# N-Feruloyl-3-methoxytyramine

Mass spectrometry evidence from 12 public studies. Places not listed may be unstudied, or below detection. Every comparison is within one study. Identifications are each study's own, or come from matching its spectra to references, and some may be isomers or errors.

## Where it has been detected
• dried bulb powder (Allium cepa) [1 study]
• several tissues (Allium macrostemon) [1 study]
• plant tissue (Bassia scoparia) [1 study]
• leaf (Beta vulgaris) [1 study]
• juice (Beta vulgaris with Daucus carota with Malus domestica with Zingiber officinale with Citrus limon) [1 study]
• stem (Beta vulgaris) [1 study]
• sausage (Bos taurus with Sus scrofa) [1 study]
• plant tissue (Calystegia hederacea) [1 study]
• plant tissue (Coptis chinensis) [1 study]
• plant extract (Cyrtopodium glutiniferum) [1 study]
• soy-based feed (Glycine max) [1 study]
• plant tissue (Laurus nobilis) [1 study]
• plant tissue (Persicaria chinensis) [1 study]
• fruit (Physalis peruviana) [1 study]
• leaf (Piper) [1 study]
• plant extract (Piper nigrum) [1 study]
• plant tissue (Pleuropterus multiflorus) [1 study]
• plant tissue (Portulaca oleracea) [1 study]
• fruit core (Solanum lycopersicum) [1 study]
• fruit endocarp (Solanum lycopersicum) [1 study]
• fruit locular tissue (Solanum lycopersicum) [1 study]
• fruit mesocarp (Solanum lycopersicum) [1 study]
• root (Solanum lycopersicum) [1 study]
• seed (Solanum lycopersicum) [1 study]
• seedling (Solanum lycopersicum) [1 study]
• fruit skin (Solanum lycopersicum) [1 study]
• stem (Solanum lycopersicum) [1 study]
• cajun seasoning (food metagenome) [1 study]
• crostini bread (food metagenome) [1 study]
• prepared food (food metagenome) [1 study]
• food (various food source organisms) [1 study]